Escherichia coli trmD – tRNA (guanine-N(1)-)-methyltransferase

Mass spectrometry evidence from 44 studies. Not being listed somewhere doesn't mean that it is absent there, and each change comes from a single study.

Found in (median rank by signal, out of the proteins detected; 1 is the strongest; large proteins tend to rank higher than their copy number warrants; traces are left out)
cultured cells (Escherichia coli with Escherichia phage hildybeyeler)  #400 of 2400 (1 study)
cultured cells (Escherichia coli with Escherichia virus T7)  #1000 of 2700 (1 study)
cultured cells  #960 of 1900 (41 studies, middle half 730 to 1100)
biofilm  #1700 of 2400 (1 study)

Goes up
90 min outgrowth vs stationary phase (0 min) [Escherichia coli K-12 cells growing in LB]: 3.9x (n=2)
hfq deletion vs wild type [Escherichia coli K-12 MG1655 cells grown in Gutnick minimal medium and nitrogen-starved for 24 h]: 1.5x (n=3)
nitroxoline-resistant mutant M10 vs wild type [Escherichia coli ATCC 25922 grown to early stationary phase in Mueller-Hinton broth]: 1.7x (n=4)
corramycin (0.125x MIC) vs DMSO [Escherichia coli ATCC 25922 cells grown in LB to early stationary phase]: 1.5x (n=4)

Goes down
editing-deficient IleRS vs wild-type IleRS, both with clpB deletion and valine added [Escherichia coli K-12 cells]: 1.7x (n=4)
editing-deficient IleRS vs wild-type IleRS, both with clpB deletion and norvaline added [Escherichia coli K-12 cells]: 1.9x (n=4)
valine added vs no addition, editing-deficient IleRS with clpB deletion [Escherichia coli K-12 cells]: 1.7x (n=4)
norvaline added vs no addition, editing-deficient IleRS with clpB deletion [Escherichia coli K-12 cells]: 2.2x (n=4)
norvaline added vs no addition, editing-deficient IleRS [Escherichia coli K-12 cells]: 1.7x (n=4)
human serum vs RPMI medium, 2 h [Escherichia coli clinical strain B36 cells]: 5.6x (n=6)
RNase digestion vs no RNase [OOPS interphase (protein-RNA adducts) from UV-cross-linked Escherichia coli cells]: 2.5x (n=4)
sdsR deletion vs wild type [Escherichia coli K-12 MG1655 cells grown in Gutnick minimal medium and nitrogen-starved for 24 h]: 1.7x (n=3)